**Proteins co-immunoprecipitated with the α2 subunit of the 20S proteasome from bovine testis, compared with an unrelated control antibody**

The MCP21 antibody recognises PSMA2 (α2), a structural subunit of the outer ring of the 20S proteasome core, so it captures all 20S-containing complexes together with their partners. Bovine testis extracts were immunoprecipitated with MCP21 or with OX8, an unrelated antibody against rat CD8 used as a background control. Testis contains standard proteasomes, immunoproteasomes and the germ-cell-specific spermatoproteasome, which carries the α4s subunit (PSMA8).

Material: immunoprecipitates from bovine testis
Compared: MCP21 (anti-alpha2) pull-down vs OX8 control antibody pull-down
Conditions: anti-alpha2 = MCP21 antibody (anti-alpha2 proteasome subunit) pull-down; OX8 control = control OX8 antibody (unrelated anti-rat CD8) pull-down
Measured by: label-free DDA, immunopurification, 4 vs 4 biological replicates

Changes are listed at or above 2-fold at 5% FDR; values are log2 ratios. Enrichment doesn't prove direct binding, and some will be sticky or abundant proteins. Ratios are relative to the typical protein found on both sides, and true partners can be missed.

Of 3069 proteins compared, 47 were enriched.

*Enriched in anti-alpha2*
PSMB10 (Proteasome subunit beta type-10); +10.6, 4/4 agree, q=7e-06
POMP (Proteasome maturation protein); +8.6, 4/4 agree, q=5e-06
PSMB8 (Proteasome subunit beta type-8); +8.6, 4/4 agree, q=3e-05
PSMA2 (Proteasome subunit alpha type-2); +8.5, 4/4 agree, q=1e-05
PSMA4 (Proteasome subunit alpha type-4); +8.4, 4/4 agree, q=2e-05
PSMA7 (Proteasome subunit alpha type-7); +8.3, 4/4 agree, q=1e-05
PSMA1 (Proteasome subunit alpha type-1); +8.2, 4/4 agree, q=9e-06
PSMB5 (Proteasome subunit beta type-5); +8.1, 4/4 agree, q=2e-05
PSMA5 (Proteasome subunit alpha type-5); +8.0, 4/4 agree, q=1e-05
PSMB1 (Proteasome subunit beta); +8.0, 4/4 agree, q=1e-05
PSMG4 (Proteasome assembly chaperone 4); +8.0, 4/4 agree, q=9e-06
PSME4 (Proteasome activator complex subunit 4); +8.0, 4/4 agree, q=6e-05
PSMB9 (Proteasome subunit beta type-9); +8.0, 4/4 agree, q=7e-06
PSMB4 (Proteasome subunit beta type-4); +7.8, 4/4 agree, q=1e-05
PSMB2 (Proteasome subunit beta type-2); +7.7, 4/4 agree, q=1e-05
PSMA6 (Proteasome subunit alpha type-6); +7.6, 4/4 agree, q=1e-05
PSMB3 (Proteasome subunit beta); +7.5, 4/4 agree, q=2e-05
PSMA3 (Proteasome subunit alpha type-3); +7.5, 4/4 agree, q=1e-05
PSMB6 (Proteasome subunit beta type-6); +7.3, 4/4 agree, q=0.0003
PSMG3 (Proteasome assembly chaperone 3); +7.3, 4/4 agree, q=3e-05
PSMA8 (Proteasome subunit alpha type); +7.2, 4/4 agree, q=0.0001
PSMB7 (Proteasome subunit beta); +7.1, 4/4 agree, q=1e-05
PSMG2 (Proteasome assembly chaperone 2); +6.1, 4/4 agree, q=1e-05
PSMG1 (Proteasome assembly chaperone 1); +5.8, 4/4 agree, q=7e-06
LOC283398 (Succinate-CoA ligase subunit beta); +5.6, 4/4 agree, q=0.0006
PSME3 (Proteasome activator subunit 3); +5.3, 4/4 agree, q=0.006
PSME1 (Proteasome (Prosome, macropain) activator subunit 1 (PA28 alpha)); +3.8, 4/4 agree, q=0.0001
PELO (Protein pelota homolog); +3.6, 3/3 agree, q=0.04
PSME2 (Proteasome activator complex subunit 2); +3.3, 4/4 agree, q=0.0003
IFT20 (Intraflagellar transport protein 20 homolog); +3.1, 3/3 agree, q=0.02
UBQLN1 (Ubiquilin 1); +2.8, 3/3 agree, q=0.02
PSMD6 (26S proteasome non-ATPase regulatory subunit 6); +2.8, 4/4 agree, q=0.03
PSMD7 (Proteasome 26S non-ATPase subunit 7); +2.6, 4/4 agree, q=0.03
PSMD11 (26S proteasome non-ATPase regulatory subunit 11); +2.6, 4/4 agree, q=0.02
CAAP1 (Caspase activity and apoptosis inhibitor 1); +2.6, 4/4 agree, q=0.03
PSMD3 (26S proteasome non-ATPase regulatory subunit 3); +2.5, 4/4 agree, q=0.02
PSMD14 (Proteasome (Prosome, macropain) 26S subunit, non-ATPase, 14); +2.5, 4/4 agree, q=0.03
PSMD12 (26S proteasome non-ATPase regulatory subunit 12); +2.5, 4/4 agree, q=0.03
PSMD13 (26S proteasome non-ATPase regulatory subunit 13); +2.4, 4/4 agree, q=0.03
PSMC4 (26S proteasome regulatory subunit 6B); +2.4, 4/4 agree, q=0.03
PSMC1 (Proteasome (Prosome, macropain) 26S subunit, ATPase, 1); +2.4, 4/4 agree, q=0.02
PSMD4 (26S proteasome non-ATPase regulatory subunit 4); +2.3, 4/4 agree, q=0.03
PSMC2 (26S proteasome regulatory subunit 7); +2.2, 4/4 agree, q=0.03
PSMD1 (26S proteasome non-ATPase regulatory subunit 1); +2.2, 4/4 agree, q=0.03
PSMD2 (26S proteasome non-ATPase regulatory subunit 2); +2.1, 4/4 agree, q=0.03
PSMC6 (26S proteasome regulatory subunit 10B); +1.8, 4/4 agree, q=0.02
PSMC3 (Proteasome 26S subunit, ATPase 3); +1.7, 4/4 agree, q=0.02

Besides all core subunits, including the testis-specific α4s (PSMA8) and the immunosubunits, the pull-down captures the assembly chaperones PSMG1 to PSMG4 and POMP, which mark 20S precursor complexes still being built. The activators PA200 (PSME4), PA28γ (PSME3) and PA28αβ (PSME1, PSME2) co-purify as well. The 19S regulatory ATPases PSMC1 and PSMC3 are enriched far less than the core subunits.